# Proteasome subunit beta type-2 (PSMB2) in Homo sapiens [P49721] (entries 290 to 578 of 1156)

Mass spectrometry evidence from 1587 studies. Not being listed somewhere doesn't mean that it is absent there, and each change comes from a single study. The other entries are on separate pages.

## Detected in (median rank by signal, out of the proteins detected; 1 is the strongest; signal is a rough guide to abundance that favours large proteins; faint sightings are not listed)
• pancreatic duct-like organoids; rank 720 of 5200 (2 studies, 610 to 820)
• SNU-C5 cells (Homo sapiens with Escherichia coli); rank 960 of 9100 (1 study)
• reticulocytes; rank 340 of 1200 (1 study)
• A1847 cells; rank 660 of 4400 (1 study)
• SH-SY5Y cells; rank 860 of 7300 (14 studies, middle half 550 to 1200)
• 293T cells; rank 730 of 5400 (2 studies, 570 to 900)
• Huh7 cells; rank 810 of 6500 (14 studies, middle half 540 to 1200)
• A549 cells (Homo sapiens with Human adenovirus C serotype 5); rank 750 of 5600 (1 study)
• GAMG cells; rank 840 of 7000 (2 studies, 690 to 990)
• SiHa cells (Homo sapiens with Human papillomavirus type 16); rank 630 of 3900 (1 study)
• A549 cells (Homo sapiens with Influenza A virus); rank 850 of 7100 (4 studies, 390 to 1600)
• MM.1S cells; rank 770 of 5900 (7 studies, 540 to 1600)
• SW48 cells; rank 590 of 3400 (1 study)
• osteosarcoma cells; rank 850 of 7100 (1 study)
• EOL-1 cells; rank 780 of 5900 (1 study)
• skin fibroblasts; rank 650 of 4100 (8 studies, middle half 470 to 1200)
• 1321N1 cells; rank 1100 of 11000 (1 study)
• pericytes; rank 830 of 6500 (1 study)
• thyroid gland; rank 650 of 4000 (3 studies, 570 to 940)
• germinal vesicle oocytes; rank 800 of 6000 (1 study)
• coronary artery smooth muscle cells; rank 620 of 3600 (2 studies, 580 to 660)
• OCI-AML3 cells; rank 680 of 4300 (3 studies, 640 to 790)
• blood neutrophils; rank 610 of 3500 (10 studies, middle half 500 to 770)
• Caco-2 cells; rank 700 of 4500 (7 studies, 200 to 1100)
• ME-1 cells; rank 790 of 5800 (1 study)
• prostate; rank 710 of 4700 (2 studies, 480 to 930)
• skin tumor; rank 840 of 6500 (1 study)
• glomeruli; rank 640 of 3800 (2 studies, 620 to 670)
• cervical squamous cell carcinoma cells; rank 830 of 6300 (1 study)
• amygdala; rank 430 of 1700 (1 study)
• SKOV3-IP1 cells; rank 830 of 6300 (1 study)
• NCI-H292 cells; rank 470 of 2000 (1 study)
• CD8+ T cells; rank 510 of 2400 (4 studies, 310 to 660)
• subcutaneous adipose tissue; rank 580 of 3100 (4 studies, 210 to 790)
• RH36 cells; rank 680 of 4300 (1 study)
• OCI-AML2 cells; rank 760 of 5200 (2 studies, 530 to 990)
• PEER cells; rank 610 of 3400 (1 study)
• bone marrow mesenchymal progenitor cells; rank 620 of 3500 (1 study)
• iPSC-derived podocytes; rank 610 of 3400 (1 study)
• AML cells; rank 800 of 5800 (4 studies, 590 to 1300)
• HD-MB03 cells; rank 690 of 4300 (2 studies, 620 to 760)
• small airway; rank 540 of 2600 (1 study)
• SW620 cells; rank 750 of 5000 (6 studies, 390 to 810)
• dermal fibroblasts; rank 770 of 5300 (10 studies, middle half 620 to 1000)
• MOLT-16 cells; rank 610 of 3400 (1 study)
• NALM-6 cells; rank 950 of 8100 (1 study)
• CD4+CCR6+ T cells; rank 740 of 5000 (1 study)
• BT-474 cells; rank 810 of 5800 (4 studies, 430 to 1300)
• U251 cells; rank 780 of 5400 (3 studies, 480 to 1700)
• MOLM-13 cells; rank 740 of 4800 (4 studies, 460 to 1800)
• mature monocyte-derived dendritic cells (Homo sapiens with human herpesvirus 2); rank 660 of 3800 (1 study)
• brain microvascular endothelial cells; rank 740 of 4900 (5 studies, 550 to 960)
• gingival fibroblasts (Homo sapiens with Human alphaherpesvirus 1); rank 770 of 5200 (1 study)
• BJ-5ta cells; rank 860 of 6400 (1 study)
• OV231 cells; rank 910 of 7200 (1 study)
• intracranial artery; rank 220 of 420 (1 study)
• thymus; rank 590 of 3100 (1 study)
• Caki-1 cells; rank 500 of 2200 (3 studies, 450 to 640)
• LGG275 astrocytoma cells; rank 780 of 5300 (1 study)
• SNU-C5 cells; rank 960 of 8000 (1 study)
• brown adipocytes; rank 590 of 3100 (1 study)
• OE33 cells; rank 730 of 4600 (2 studies, 490 to 960)
• SK-MEL-239 cells; rank 740 of 4700 (1 study)
• SKM-1 cells; rank 840 of 6000 (1 study)
• HFF-1 cells (Homo sapiens with Human betaherpesvirus 5); rank 770 of 5100 (1 study)
• KG-1a cells; rank 840 of 6000 (1 study)
• aortic endothelial cells; rank 850 of 6100 (2 studies, 370 to 1300)
• lentoid bodies; rank 1000 of 8700 (1 study)
• retina; rank 690 of 4100 (2 studies, 670 to 720)
• wound fluid; rank 300 of 750 (1 study)
• iPSC-derived astrocytes; rank 900 of 6800 (4 studies, 700 to 2500)
• monocyte-derived mature dendritic cells; rank 680 of 3900 (1 study)
• liver; rank 750 of 4700 (20 studies, middle half 640 to 1000)
• LN-229 cells; rank 580 of 2900 (1 study)
• stem cell-derived cardiomyocyte aggregates; rank 690 of 4000 (1 study)
• left ventricle myocardium; rank 570 of 2700 (2 studies, 490 to 660)
• peripheral blood leukemia cells; rank 820 of 5600 (3 studies, 760 to 880)
• MDA-MB-468 cells; rank 820 of 5600 (5 studies, 420 to 1300)
• left ventricle; rank 780 of 5000 (5 studies, 580 to 2100)
• UT-7 cells; rank 840 of 5900 (1 study)
• NCI-H23 cells; rank 810 of 5400 (2 studies, 650 to 970)
• HGEK-16 gingival keratinocytes; rank 620 of 3100 (1 study)
• ReN-derived astrocytes; rank 530 of 2300 (1 study)
• SK-MEL-28 cells; rank 930 of 7000 (2 studies, 850 to 1000)
• A549-ACE2 cells; rank 840 of 5700 (3 studies, 800 to 1700)
• NB1 cells; rank 1000 of 8300 (2 studies, 480 to 1500)
• exocrine pancreas; rank 850 of 5800 (2 studies, 330 to 1400)
• bone marrow; rank 690 of 3800 (2 studies, 310 to 1100)
• Panc-1 cells; rank 840 of 5600 (8 studies, middle half 450 to 1100)
• bone marrow plasma cells; rank 790 of 4900 (2 studies, 740 to 830)
• ACHN cells; rank 660 of 3400 (1 study)
• vagina (microbial community with Homo sapiens); rank 260 of 520 (1 study)
• upper respiratory tract swabs (Homo sapiens with Severe acute respiratory syndrome coronavirus 2); rank 390 of 1200 (1 study)
• HCT116 cells; rank 820 of 5300 (33 studies, middle half 620 to 1000)
• MCF10A cells; rank 760 of 4500 (10 studies, middle half 560 to 1000)
• HGEK-16 gingival keratinocytes (Homo sapiens with Aggregatibacter actinomycetemcomitans); rank 650 of 3300 (1 study)
• LNCaP cells; rank 800 of 5000 (8 studies, middle half 480 to 940)
• KARPAS-45 cells; rank 660 of 3400 (1 study)
• Caki-2 cells; rank 520 of 2100 (2 studies, 500 to 540)
• alveoli; rank 420 of 1400 (1 study)
• HGEK-16 gingival keratinocytes (Homo sapiens with Aggregatibacter aphrophilus with Aggregatibacter actinomycetemcomitans); rank 660 of 3300 (1 study)
• hepatic stellate cells; rank 910 of 6400 (1 study)
• colon submucosa/wall; rank 620 of 3000 (1 study)
• SUIT-2 cells; rank 550 of 2300 (2 studies, 420 to 670)
• MDA-MB-231 cells; rank 740 of 4200 (39 studies, middle half 550 to 1200)
• CA1 region of hippocampus; rank 830 of 5300 (1 study)
• lung alveoli; rank 470 of 1700 (1 study)
• CD34+ hematopoietic stem/progenitor cells; rank 960 of 7000 (1 study)
• CCRF-CEM cells; rank 700 of 3600 (1 study)
• embryonic stem cells; rank 980 of 7200 (5 studies, 210 to 2100)
• intervertebral disc; rank 430 of 1400 (1 study)
• monocyte-derived mature dendritic cells (Homo sapiens with Human alphaherpesvirus 1); rank 720 of 3900 (1 study)
• right atrium; rank 840 of 5200 (2 studies, 770 to 900)
• KG-1 cells; rank 900 of 6000 (1 study)
• neural stem cell spheroids; rank 600 of 2600 (1 study)
• prostate cancer organoids; rank 980 of 7100 (1 study)
• VM-Cub-1 cells; rank 570 of 2400 (1 study)
• vertebral bone marrow; rank 320 of 760 (1 study)
• iPS cells; rank 720 of 3800 (4 studies, 410 to 790)
• RS4;11 cells; rank 900 of 5800 (1 study)
• A549-ACE2 cells (Homo sapiens with Severe acute respiratory syndrome coronavirus 2); rank 890 of 5700 (3 studies, 830 to 1600)
• GP2d cells; rank 930 of 6200 (1 study)
• giant cell tumor of bone cells; rank 990 of 7000 (1 study)
• mesenchymal stem cells; rank 820 of 4800 (4 studies, 590 to 1800)
• A673 cells; rank 910 of 5900 (2 studies, 720 to 1100)
• Huh7 cells (Homo sapiens with SARS coronavirus); rank 950 of 6500 (1 study)
• A549-ACE2 cells (Homo sapiens with Severe acute respiratory syndrome-related coronavirus); rank 900 of 5700 (1 study)
• pericytes (Homo sapiens with Human immunodeficiency virus 1 with Severe acute respiratory syndrome coronavirus 2); rank 960 of 6500 (1 study)
• endometrium; rank 750 of 4000 (1 study)
• SK-N-BE(2) cells (Homo sapiens with Human alphaherpesvirus 3); rank 890 of 5600 (1 study)
• T24 cells; rank 790 of 4400 (4 studies, 380 to 830)
• entorhinal cortex; rank 830 of 4800 (1 study)
• skeletal muscle; rank 550 of 2100 (17 studies, middle half 500 to 780)
• bronchial epithelial cells (Homo sapiens with Severe acute respiratory syndrome coronavirus 2); rank 880 of 5400 (1 study)
• hTERT-BJ-5ta fibroblasts; rank 580 of 2300 (1 study)
• U937 cells; rank 890 of 5400 (6 studies, 610 to 1500)
• H4 cells; rank 870 of 5100 (1 study)
• HaCaT cells; rank 610 of 2500 (9 studies, middle half 480 to 840)
• right ventricle myocardium; rank 620 of 2600 (1 study)
• kidney organoids; rank 760 of 3800 (2 studies, 670 to 840)
• MO3.13 cells; rank 620 of 2600 (2 studies, 610 to 620)
• low-density neutrophils; rank 700 of 3200 (1 study)
• THP-1 cells; rank 810 of 4400 (20 studies, middle half 510 to 1000)
• Mast97 cells; rank 1100 of 8700 (1 study)
• kidney tubular epithelial cells; rank 1200 of 9200 (1 study)
• PLB-985 cells; rank 940 of 5900 (1 study)
• HFF-1 cells (Homo sapiens with Monkeypox virus); rank 680 of 3000 (1 study)
• RKO cells; rank 890 of 5200 (9 studies, middle half 760 to 1200)
• HGEK-16 gingival keratinocytes (Homo sapiens with Aggregatibacter aphrophilus); rank 710 of 3300 (1 study)
• left atrium; rank 900 of 5300 (1 study)
• HPDE cells; rank 620 of 2500 (1 study)
• pericytes (Homo sapiens with Severe acute respiratory syndrome coronavirus 2); rank 990 of 6500 (1 study)
• bronchial epithelial cells (Homo sapiens with Severe acute respiratory syndrome-related coronavirus); rank 910 of 5400 (1 study)
• N/TERT keratinocytes; rank 840 of 4700 (1 study)
• 22Rv1 cells; rank 880 of 5100 (9 studies, middle half 730 to 1300)
• neuroepithelial stem cells; rank 700 of 3200 (1 study)
• right atrial appendage; rank 780 of 3900 (1 study)
• Huh7 cells (Homo sapiens with Zika virus); rank 530 of 1800 (1 study)
• cardiac fibroblasts; rank 700 of 3200 (2 studies, 470 to 930)
• gastric tumor stroma; rank 490 of 1500 (1 study)
• 2102Ep cells; rank 700 of 3200 (1 study)
• oral squamous cell carcinoma tissue; rank 510 of 1700 (1 study)
• KGN cells; rank 800 of 4100 (3 studies, 770 to 1000)
• epidermis; rank 570 of 2100 (4 studies, 410 to 620)
• MUTZ-3 cells; rank 810 of 4200 (1 study)
• PeTa cells; rank 760 of 3700 (1 study)
• colon; rank 830 of 4300 (8 studies, middle half 760 to 920)
• lung microvascular endothelial cells; rank 850 of 4600 (1 study)
• iPSC-derived neural cells; rank 1200 of 8300 (1 study)
• drain fluid; rank 490 of 1500 (1 study)
• U2OS cells; rank 880 of 4800 (20 studies, middle half 420 to 1200)
• WM-266-4 cells; rank 630 of 2500 (1 study)
• peripheral blood AML blasts; rank 940 of 5500 (1 study)
• ERα-CALUX cells; rank 870 of 4700 (1 study)
• neutrophils; rank 700 of 3100 (4 studies, 290 to 1200)
• MDA-MB-436 cells; rank 520 of 1600 (1 study)
• placenta barrier model; rank 1100 of 7000 (1 study)
• CFPAC-1 cells; rank 600 of 2200 (2 studies, 480 to 710)
• mature monocyte-derived dendritic cells; rank 790 of 3800 (1 study)
• pancreatic stroma; rank 570 of 2000 (1 study)
• Capan-2 cells; rank 630 of 2400 (3 studies, 440 to 1100)
• air-liquid interface bronchial epithelial cultures (Homo sapiens with Rhinovirus C); rank 560 of 1900 (1 study)
• DKFZ-BT66 cells; rank 970 of 5700 (1 study)
• menstrual blood-derived mesenchymal stem cells; rank 460 of 1300 (1 study)
• mature monocyte-derived dendritic cells (Homo sapiens with human herpesvirus 1); rank 780 of 3800 (1 study)
• OVCAR-8 cells; rank 1000 of 6000 (3 studies, 490 to 2100)
• iPSC-derived cardiomyocytes; rank 870 of 4600 (8 studies, middle half 640 to 1100)
• T47D cells; rank 840 of 4300 (8 studies, middle half 570 to 1300)
• colorectal tumor; rank 820 of 4000 (5 studies, 510 to 950)
• liver metastasis; rank 1100 of 7000 (1 study)
• myoblasts; rank 670 of 2700 (2 studies, 640 to 700)
• SEM cells; rank 1200 of 8100 (1 study)
• dermal lymphatic endothelial cells; rank 890 of 4600 (1 study)
• epithelium overlying fibroblastic foci; rank 650 of 2500 (1 study)
• SUM159PT cells; rank 980 of 5600 (5 studies, 460 to 2800)
• 786-O cells; rank 570 of 1900 (2 studies, 550 to 580)
• differentiated neurons; rank 740 of 3200 (1 study)
• CHLA-266 cells; rank 680 of 2700 (1 study)
• pancreatic tumor epithelium; rank 740 of 3200 (1 study)
• pancreas; rank 780 of 3600 (6 studies, 450 to 1300)
• gingival epithelial cells; rank 440 of 1100 (1 study)
• heart left ventricle; rank 860 of 4300 (4 studies, 540 to 930)
• NIH:OVCAR-3 cells; rank 920 of 4900 (1 study)
• VCaP cells; rank 1000 of 6300 (2 studies, 1000 to 1100)
• MAST109 cells; rank 1200 of 8700 (1 study)
• Hs 766T cells; rank 640 of 2400 (2 studies, 520 to 770)
• hepatocytes; rank 790 of 3500 (7 studies, 610 to 1200)
• thrombus; rank 550 of 1800 (2 studies, 500 to 610)
• astrocytes; rank 830 of 4000 (3 studies, 790 to 1100)
• adipose tissue mast cells; rank 720 of 3000 (1 study)
• C-28/I2 cells; rank 820 of 3800 (1 study)
• intestinal epithelial cell monolayers; rank 980 of 5500 (1 study)
• trophoblast stem cells; rank 960 of 5200 (2 studies, 520 to 1400)
• SK-HEP-1 cells; rank 800 of 3600 (1 study)
• umbilical cord blood; rank 620 of 2200 (1 study)
• myoblasts (Homo sapiens with Zika virus); rank 760 of 3300 (1 study)
• ocular surface; rank 530 of 1600 (1 study)
• SK-N-SH cells (Homo sapiens with West Nile virus); rank 750 of 3200 (1 study)
• NB4 cells; rank 930 of 4900 (2 studies, 840 to 1000)
• brainstem organoids; rank 730 of 3000 (1 study)
• ECRF24 cells; rank 770 of 3300 (1 study)
• mesangial cells; rank 1100 of 6800 (1 study)
• intestine; rank 650 of 2400 (2 studies, 280 to 1000)
• A549 cells (Homo sapiens with Severe acute respiratory syndrome coronavirus 2); rank 860 of 4100 (4 studies, 450 to 1700)
• perirhinal cortex; rank 940 of 4900 (1 study)
• gastric cancer cell lines; rank 1200 of 7500 (1 study)
• RCC4 cells; rank 1100 of 6300 (1 study)
• OCI-AML5 cells; rank 1000 of 5900 (1 study)
• RPMI-8226 cells; rank 1100 of 6200 (2 studies, 580 to 1500)
• bone marrow reticulocytes; rank 560 of 1700 (1 study)
• breast tumor; rank 770 of 3200 (9 studies, middle half 620 to 920)
• THP-1 macrophages; rank 860 of 4000 (10 studies, middle half 560 to 1000)
• pancreatic neuroendocrine neoplasm; rank 1100 of 7000 (1 study)
• SK-N-SH cells (Homo sapiens with Japanese encephalitis virus); rank 770 of 3200 (1 study)
• ventricular zone; rank 690 of 2600 (1 study)
• arterial media; rank 350 of 670 (1 study)
• ES-2 cells; rank 950 of 4800 (1 study)
• HPAC cells; rank 670 of 2400 (3 studies, 560 to 1700)
• HPAF-II cells; rank 710 of 2700 (3 studies, 270 to 1100)
• pancreatic tumor; rank 970 of 5100 (4 studies, 590 to 2400)
• tumor interstitial fluid; rank 650 of 2200 (1 study)
• Huh7 cells (Homo sapiens with Severe acute respiratory syndrome coronavirus 2); rank 1100 of 5900 (2 studies, 1000 to 1100)
• B-ALL cells; rank 580 of 1800 (1 study)
• UPMM2 cells; rank 750 of 3000 (1 study)
• iPSC-derived neurons; rank 1100 of 6800 (6 studies, 360 to 2100)
• bone marrow mesenchymal stem cells; rank 870 of 4000 (3 studies, 710 to 980)
• prostate cancer cells; rank 1200 of 7100 (3 studies, 420 to 1200)
• carotid atherosclerotic plaque; rank 760 of 3000 (2 studies, 560 to 960)
• dental pulp stem cells; rank 910 of 4400 (1 study)
• colon organoids; rank 800 of 3300 (3 studies, 760 to 1000)
• interventricular septum; rank 1000 of 5400 (1 study)
• meningioma; rank 650 of 2100 (1 study)
• ovarian clear cell carcinoma cells; rank 1100 of 6100 (1 study)
• HepaRG cells; rank 660 of 2200 (3 studies, 460 to 830)
• iPSC-derived neuronal cells; rank 1200 of 7600 (1 study)
• lymph node perfusate; rank 540 of 1500 (1 study)
• BT12 cells; rank 680 of 2400 (1 study)
• granulosa cells; rank 900 of 4000 (4 studies, 660 to 1300)
• A-498 cells; rank 1000 of 5300 (2 studies, 770 to 1300)
• colorectal cancer organoids; rank 960 of 4600 (4 studies, 650 to 1300)
• HepAD38 cells; rank 940 of 4400 (1 study)
• astrocytes (Homo sapiens with Severe acute respiratory syndrome coronavirus 2); rank 1100 of 5600 (1 study)
• CHME3 cells; rank 880 of 3800 (1 study)
• high-grade glioma; rank 840 of 3500 (2 studies, 710 to 960)
• adipocytes; rank 870 of 3700 (2 studies, 690 to 1100)
• type 2 skeletal muscle fibers; rank 620 of 1900 (1 study)
• honeycomb cyst airway; rank 850 of 3500 (1 study)
• limbal epithelial stem cells; rank 920 of 4100 (1 study)
• NCI-H838 cells; rank 810 of 3100 (1 study)
• iPSC-derived microglia; rank 990 of 4800 (4 studies, 710 to 1300)
• Kasumi-1 cells; rank 970 of 4500 (3 studies, 700 to 1000)
• KCNR cells; rank 1300 of 8700 (1 study)
• Huh7 cells (Homo sapiens with Poliovirus); rank 610 of 1800 (1 study)
• SK-N-SH cells; rank 830 of 3300 (1 study)
• mural thrombus; rank 600 of 1700 (1 study)
• RPTEC/TERT1 cells; rank 840 of 3300 (2 studies, 550 to 1100)
• tear fluid and conjunctival cells; rank 480 of 1100 (1 study)
• HK-2 cells; rank 990 of 4600 (2 studies, 830 to 1100)
• glomerulus; rank 620 of 1800 (5 studies, 360 to 900)
• gingival crevicular fluid (Homo sapiens with microbial community); rank 720 of 2500 (1 study)
• astrocytes (Homo sapiens with Human immunodeficiency virus 1 with Severe acute respiratory syndrome coronavirus 2); rank 1100 of 5600 (1 study)
• AsPC-1 cells; rank 920 of 4000 (3 studies, 460 to 2200)
• OCI-Ly1 cells; rank 1300 of 7900 (1 study)
• induced hepatocytes; rank 1100 of 5900 (1 study)
• LN-18 cells; rank 700 of 2300 (1 study)
• transplanted colon organoids; rank 1000 of 4700 (1 study)
• HK-2 cells (Homo sapiens with Severe acute respiratory syndrome coronavirus 2); rank 970 of 4300 (1 study)
• SeAx cells; rank 870 of 3500 (1 study)
• enteroids; rank 1200 of 6300 (1 study)